Title: Aminopeptidase RNPEPL1 (RNPEPL1), Homo sapiens [Q9HAU8]

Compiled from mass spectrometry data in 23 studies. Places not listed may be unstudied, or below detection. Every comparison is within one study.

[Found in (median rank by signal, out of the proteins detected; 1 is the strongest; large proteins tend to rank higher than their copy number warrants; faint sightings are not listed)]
• prostate cancer organoids; rank 620 of 7100 (1 study)
• iPSC-derived endothelial cells; rank 1100 of 6700 (1 study)
• RCC4 cells; rank 2300 of 6300 (1 study)
• pancreas; rank 2600 of 6200 (1 study)
• enteroids; rank 3600 of 6300 (1 study)
• iPSC-derived cardiomyocytes; rank 4500 of 8500 (2 studies, 3300 to 5800)
• A549 cells; rank 4700 of 8200 (3 studies, 1400 to 6400)
• skin organoid epidermis; rank 4800 of 7100 (1 study)
• 1321N1 cells; rank 6500 of 11000 (1 study)

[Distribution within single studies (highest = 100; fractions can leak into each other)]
• BT-20 cells 100, HCC1419 cells 55, HCC1143 cells 52, HCC38 cells 49, down to MDA-MB-157 cells 29
• TALL-104 cells 100, 697 cells 77, SUP-B15 cells 77, MHH-CALL-4 cells 74, down to MOLT-17 cells 36
• HEK293T cells 100, CAL-33 cells 80, Jurkat cells 75, SK-N-AS cells 37
• fractions of neural stem cells: cytosol 100, whole 76, nucleus 46

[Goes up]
• proliferative early-passage human IMR90 lung fibroblasts; serum starvation (0.01% FBS, 1 day) vs complete medium: 1.7x (n=3)
• human IMR90 lung fibroblasts; replicative senescence vs proliferative cells: 1.6x (n=4)
• H9 human embryonic stem cells differentiating into induced neurons by NGN2 induction; day 2 vs day 0 of neuronal differentiation: 1.6x (n=2)
• H9 human embryonic stem cells differentiating into induced neurons by NGN2 induction; day 4 vs day 0 of neuronal differentiation: 1.5x (n=2)
• H9 human embryonic stem cells differentiating into induced neurons by NGN2 induction; day 6 vs day 0 of neuronal differentiation: 1.9x (n=2)
• H9 human embryonic stem cells differentiating into induced neurons by NGN2 induction; day 8 vs day 0 of neuronal differentiation: 2.2x (n=2); this study has 2 more such comparisons
• human iPSC-derived endothelial cells vs human induced pluripotent stem cells; iPSC-derived endothelial cells (day 21) vs undifferentiated iPSCs: 2.2x (n=3)
• human ReNcell neural stem cells differentiated into neurons; day 18 vs day 0 of neuronal induction, 3D culture: 1.3x (n=2)

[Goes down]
• human HMC3 microglial cells; Torin2 (24 h) vs DMSO: 2x (n=3)
• human induced pluripotent stem cells 201B7 vs human dermal fibroblasts HDF1388 in culture; iPSC 201B7 vs parental dermal fibroblasts: quantified only in Fibroblasts (n=3)
• in vitro differentiated human SGBS adipocytes; 10 µM TBBPA vs DMSO (8 days): 1.9x (n=4)

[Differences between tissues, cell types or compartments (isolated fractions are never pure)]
• Homo sapiens CD4+ T cells; nucleus vs cytosol, resting cells: 3.7x lower (n=3)
• Homo sapiens CD4+ T cells; membrane/organelle fraction vs cytosol, resting cells: 3.2x lower (n=3)
• human neural stem cells; nucleus vs whole cell input: 1.7x lower (n=4)
• human neural stem cells; nucleus vs cytosol: 2.2x lower (n=4)